== Dmel\CG11891 AT27361p in Drosophila melanogaster ==

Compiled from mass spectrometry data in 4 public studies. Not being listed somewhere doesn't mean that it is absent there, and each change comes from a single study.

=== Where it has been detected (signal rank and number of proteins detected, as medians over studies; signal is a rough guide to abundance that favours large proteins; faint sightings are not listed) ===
head  #1300 of 5500 (2 studies, 1200 to 1400)
prepupa  #4300 of 6900 (1 study)

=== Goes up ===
dissected guts of adult male Drosophila melanogaster; P. entomophila infection (6 h) vs uninfected: 3.8x (n=5)
dissected guts of adult male Drosophila melanogaster; P. entomophila infection (16 h) vs uninfected: 3.5x (n=5)
dissected guts of adult female Drosophila melanogaster; P. entomophila infection (16 h) vs uninfected: 12x (n=5)